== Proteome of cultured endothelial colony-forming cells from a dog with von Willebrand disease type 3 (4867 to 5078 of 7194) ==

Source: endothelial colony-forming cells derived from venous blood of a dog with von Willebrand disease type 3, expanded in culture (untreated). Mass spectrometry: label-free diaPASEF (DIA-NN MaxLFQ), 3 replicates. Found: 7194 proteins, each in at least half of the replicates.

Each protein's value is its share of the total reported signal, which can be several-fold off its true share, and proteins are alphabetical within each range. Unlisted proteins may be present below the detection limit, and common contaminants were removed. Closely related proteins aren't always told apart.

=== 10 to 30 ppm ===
gene	name
A0A8C0M227	DMAP1-binding domain-containing protein
A0A8C0P9F1	Palladin
A0A8C0PS13	SID1 transmembrane family member 2
A0A8C0QG63	GDP-Man:Man(3)GlcNAc(2)-PP-Dol alpha-1,2-mannosyltransferase
A0A8C0RKT3	Centrin 2
A0A8C0S6B3	Toll-like receptor 3
A0A8C0TEX9	Solute carrier family 15 member 4
AAMDC	Mth938 domain-containing protein
ABCB10	ATP-binding cassette sub-family B member 10, mitochondrial
ABCC5	ATP binding cassette subfamily C member 5
ACVR1	Serine/threonine-protein kinase receptor
ADAM17	Disintegrin and metalloproteinase domain-containing protein 17
ADARB1	Adenosine deaminase RNA specific B1
ALAD	Delta-aminolevulinic acid dehydratase
ALDH5A1	Succinate-semialdehyde dehydrogenase
ALG9	Mannosyltransferase
ALS2CL	ALS2 C-terminal-like protein
AP4B1	AP-4 complex subunit beta-1
ARID4A	AT-rich interactive domain-containing protein 4A
ATG12	Ubiquitin-like protein ATG12
ATP9A	Phospholipid-transporting ATPase
BANP	Protein BANP
BAZ2A	Bromodomain adjacent to zinc finger domain protein 2A
BCL9	B-cell CLL/lymphoma 9 protein
BFAR	Bifunctional apoptosis regulator
BOP1	Ribosome biogenesis protein BOP1
BRAF	non-specific serine/threonine protein kinase
BRAT1	BRCA1 associated ATM activator 1
BUD13	BUD13 homolog
C11H5orf24	Chromosome 5 open reading frame 24
C12H6orf120	Chromosome 6 open reading frame 120
C19orf25	Uncharacterized protein
C1QTNF5	C1q and TNF related 5
C26H12orf43	Protein CUSTOS
CARNMT1	Carnosine N-methyltransferase
CCDC186	Coiled-coil domain containing 186
CCDC85B	Coiled-coil domain containing 85B
CDC37L1	Hsp90 co-chaperone Cdc37-like 1
CDH2	Cadherin-2
CDK19	cyclin-dependent kinase
CDYL	Chromodomain Y like
CEBPZ	CCAAT/enhancer-binding protein zeta
CEP43	Centrosomal protein 43
CEP55	Centrosomal protein of 55 kDa
CHCHD4	Mitochondrial intermembrane space import and assembly protein 40
CHRAC1	Chromatin accessibility complex protein 1
CLTCL1	Clathrin heavy chain
COA6	Cytochrome c oxidase assembly factor 6 homolog
CREBBP	histone acetyltransferase
CRTC1	CREB regulated transcription coactivator 1
DARS2	Aspartate--tRNA ligase, mitochondrial
DCTN5	Dynactin subunit 5
DDX10	ATP-dependent RNA helicase
DDX47	Probable ATP-dependent RNA helicase DDX47
DDX52	Probable ATP-dependent RNA helicase DDX52
DESI1	Desumoylating isopeptidase 1
DHX57	Putative ATP-dependent RNA helicase DHX57
DNAAF5	Dynein axonemal assembly factor 5
DYM	Dymeclin
ELP2	Elongator complex protein 2
EMCN	Endomucin
EP400	E1A binding protein p400
ERCC4	DNA repair endonuclease XPF
FBLN5	Fibulin-5
FBXO3	F-box only protein 3
FGFR1OP2	FGFR1 onco partner 2
FLRT2	Fibronectin leucine rich transmembrane protein 2
FOSL2	FOS like 2, AP-1 transcription factor subunit
GADD45GIP1	Large ribosomal subunit protein mL64
GATC	Glutamyl-tRNA(Gln) amidotransferase subunit C, mitochondrial
GHDC	GH3 domain containing
GSTZ1	Maleylacetoacetate isomerase
GXYLT1	Glucoside xylosyltransferase 1
HDAC10	Histone deacetylase 10
HDAC3	Histone deacetylase
HECTD3	E3 ubiquitin-protein ligase HECTD3
HECTD4	HECT domain E3 ubiquitin protein ligase 4
HINT3	tRNA (guanine(10)-N(2))-methyltransferase TRMT11
HIRA	Protein HIRA
HMGCS1	Hydroxymethylglutaryl-CoA synthase
HOMER1	Homer protein homolog 1
HRH4	Protein IMPACT
HSPB2	Heat shock protein beta-2
IFI35	Interferon induced protein 35
IFT140	Intraflagellar transport protein 140 homolog
IGSF8	Immunoglobulin superfamily member 8
IL1R1	Interleukin-1 receptor type 1
INPP4A	Inositol polyphosphate-4-phosphatase type I A
INPP5K	Inositol polyphosphate 5-phosphatase K
JAM3	Junctional adhesion molecule 3
KAT8	Histone acetyltransferase
KBTBD2	Kelch repeat and BTB domain containing 2
KCTD1	Potassium channel tetramerization domain containing 1
KDM2A	[histone H3]-dimethyl-L-lysine(36) demethylase
KLHDC4	Kelch domain containing 4
L3HYPDH	trans-L-3-hydroxyproline dehydratase
LOC476006	Glutathione S-transferase
LOC485809	Ig-like domain-containing protein
LOC611215	Eukaryotic translation initiation factor 4E type 2
LRRC58	Leucine rich repeat containing 58
LYVE1	Lymphatic vessel endothelial hyaluronic acid receptor 1
MADD	MAP kinase-activating death domain protein
METTL17	Ribosome assembly protein METTL17, mitochondrial
MIGA2	Mitoguardin 2
MINK1	non-specific serine/threonine protein kinase
MKI67	Marker of proliferation Ki-67
MOSPD2	Motile sperm domain-containing protein 2
MPP1	55 kDa erythrocyte membrane protein
MROH1	Maestro heat like repeat family member 1
MRPL18	Large ribosomal subunit protein uL18m
MRPL58	Large ribosomal subunit protein mL62
MSTO1	Protein misato homolog 1
MTARC1	Mitochondrial amidoxime reducing component 2
MTMR14	Myotubularin related protein 14
MTR	Methionine synthase
NAV3	Neuron navigator 3
NDE1	NudE neurodevelopment protein 1
NDUFA7	NADH dehydrogenase [ubiquinone] 1 alpha subcomplex subunit 7
NEDD1	Protein NEDD1
NEK1	non-specific serine/threonine protein kinase
NEK6	NEK6-subfamily protein kinase
NF1	Neurofibromin
NFX1	Transcriptional repressor NF-X1
NIF3L1	NIF3-like protein 1
NME7	Nucleoside diphosphate kinase homolog 7
NOP14	NOP14 nucleolar protein
NT5C2	Cytosolic purine 5'-nucleotidase
OGDHL	poly(ADP-ribose) glycohydrolase
OPA3	Outer mitochondrial membrane lipid metabolism regulator OPA3
OS9	Endoplasmic reticulum lectin
OXSM	3-oxoacyl-[acyl-carrier-protein] synthase, mitochondrial
PACSIN1	Protein kinase C and casein kinase substrate in neurons protein 1
PALS1	Protein PALS1
PDE8A	Phosphodiesterase
PHIP	PH-interacting protein
PHKG2	phosphorylase kinase
PIK3CB	Phosphatidylinositol 4,5-bisphosphate 3-kinase catalytic subunit beta isoform
PIP4K2C	Phosphatidylinositol 5-phosphate 4-kinase type-2 gamma
PLEKHA8	Pleckstrin homology domain-containing family A member 8
PLEKHG5	Pleckstrin homology and RhoGEF domain containing G5
PLSCR3	Phospholipid scramblase
POLR1E	RNA polymerase I subunit E
POLR2I	DNA-directed RNA polymerase subunit
POP1	POP1 homolog, ribonuclease P/MRP subunit
PPIF	Peptidyl-prolyl cis-trans isomerase
PRAF2	WD repeat domain phosphoinositide-interacting protein 4
PRKAR2B	Protein kinase cAMP-dependent type II regulatory subunit beta
PRKDC	DNA-dependent protein kinase catalytic subunit
PRPF39	Pre-mRNA-processing factor 39
PRXL2A	Peroxiredoxin-like 2A
PTRHD1	peptidyl-tRNA hydrolase
RAB33B	small monomeric GTPase
RABGAP1L	Rab GTPase-activating protein 1-like
RAPGEF2	Rap guanine nucleotide exchange factor 2
RCHY1	RING finger and CHY zinc finger domain-containing protein 1
RCL1	RNA 3'-terminal phosphate cyclase-like protein
RFX5	Regulatory factor X5
RGS19	Regulator of G protein signaling 19
RIF1	Telomere-associated protein RIF1
RIPK2	Receptor-interacting serine/threonine-protein kinase 2
RLIG1	RNA ligase 1
RRP15	RRP15-like protein
RSL24D1	Probable ribosome biogenesis protein RLP24
RTF2	Replication termination factor 2
SAMD4A	Protein Smaug homolog 1
SELENOM	Selenoprotein M
SFT2D3	Vesicle transport protein
SH3RF1	E3 ubiquitin-protein ligase SH3RF1
SHPK	Sedoheptulokinase
SIN3B	Paired amphipathic helix protein Sin3b
SLC25A46	Mitochondrial outer membrane protein SLC25A46
SLC30A9	Proton-coupled zinc antiporter SLC30A9, mitochondrial
SLC35A2	Mitochondrial import inner membrane translocase subunit TIM17
SLC7A6OS	Probable RNA polymerase II nuclear localization protein SLC7A6OS
SMIM20	Small integral membrane protein 20
SNX13	Sorting nexin-13
SORT1	Sortilin
SPAG1	Sperm-associated antigen 1
SPC24	Kinetochore protein Spc24
SRCAP	Snf2 related CREBBP activator protein
ST3GAL1	CMP-N-acetylneuraminate-beta-galactosamide-alpha-2,3-sialyltransferase 1
ST7	Suppression of tumorigenicity 7
STARD5	StAR-related lipid transfer protein 5
STX17	Syntaxin-17
SURF6	Surfeit 6
SYNJ1	Synaptojanin-1
SYNRG	Synergin gamma
TAB2	TGF-beta-activated kinase 1 and MAP3K7-binding protein 2
TACO1	Translational activator of cytochrome c oxidase 1
TBC1D10B	TBC1 domain family member 10B
TCP11L1	T-complex 11 like 1
TEP1	Telomerase associated protein 1
TERF2	Telomeric repeat-binding factor 2
TFE3	Transcription factor binding to IGHM enhancer 3
THBD	Thrombomodulin
TRIM27	Zinc finger protein RFP
TTC27	Tetratricopeptide repeat protein 27
TTL	Tubulin--tyrosine ligase
UQCC2	Mitochondrial nucleoid factor 1
USP12	Ubiquitin carboxyl-terminal hydrolase
USP9Y	ubiquitinyl hydrolase 1
VAV3	Vav guanine nucleotide exchange factor 3
VPS13D	UBA domain-containing protein
WDR6	tRNA (34-2'-O)-methyltransferase regulator WDR6
WWC3	WWC family member 3
XRCC1	DNA repair protein XRCC1
XXYLT1	Xyloside xylosyltransferase 1
ZDHHC3	Palmitoyltransferase
ZDHHC7	Palmitoyltransferase
ZFYVE27	Protrudin
ZKSCAN1	Zinc finger protein with KRAB and SCAN domains 1
ZNF800	Zinc finger protein 800